# Katanin p80 WD40 repeat-containing subunit B1 (Katnb1), Rattus norvegicus [A0A0G2JX20]

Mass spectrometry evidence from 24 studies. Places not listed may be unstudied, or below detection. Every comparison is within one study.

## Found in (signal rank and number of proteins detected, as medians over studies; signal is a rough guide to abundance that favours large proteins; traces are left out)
- spermatids; #830 of 4200 (1 study)
- spermatocytes; #990 of 4300 (1 study)
- spinal cord; #1900 of 6900 (2 studies, 1300 to 2600)
- frontal cortex; #1800 of 5800 (2 studies, 1200 to 2400)
- medial prefrontal cortex; #2100 of 4500 (1 study)
- medial amygdala; #2200 of 4500 (1 study)
- neurointermediate lobe of pituitary; #2900 of 7400 (2 studies, 2500 to 3200)
- testis; #2600 of 5600 (1 study)
- cerebellar white matter; #2500 of 4900 (1 study)
- hippocampus; #2700 of 5200 (6 studies, 2100 to 3000)
- nucleus accumbens; #3300 of 5900 (2 studies, 2200 to 4300)
- cerebellum molecular layer; #3200 of 5100 (1 study)
- cortical neurons; #3200 of 4700 (1 study)
- trigeminal ganglion; #3400 of 4800 (1 study)
- cultured neuronal cells; #3900 of 6300 (1 study)
- cardiomyocytes; #3600 of 5500 (1 study)
- INS-1E cells; #5000 of 10000 (1 study)
- primitive heart tube; #4500 of 7100 (1 study)
- heart primordium; #5000 of 7200 (1 study)

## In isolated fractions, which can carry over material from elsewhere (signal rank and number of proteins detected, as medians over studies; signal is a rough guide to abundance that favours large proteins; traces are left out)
- frontal cortex, synaptosomes; #1400 of 6700 (1 study)

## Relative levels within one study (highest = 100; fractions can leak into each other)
- fractions of INS-1E cells: cytoplasm 100, whole 31, membranes 7, nucleus 6

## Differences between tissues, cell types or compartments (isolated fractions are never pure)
- cytoplasm vs total lysate [Rattus norvegicus INS-1E cells]: 2.5× higher (n=3)
- membrane fraction vs total lysate [Rattus norvegicus INS-1E cells]: 5.4× lower (n=3)
- nucleus vs total lysate [Rattus norvegicus INS-1E cells]: 5.1× lower (n=3)
- testis vs kidney [Rattus norvegicus]: 9.9× higher (n=4)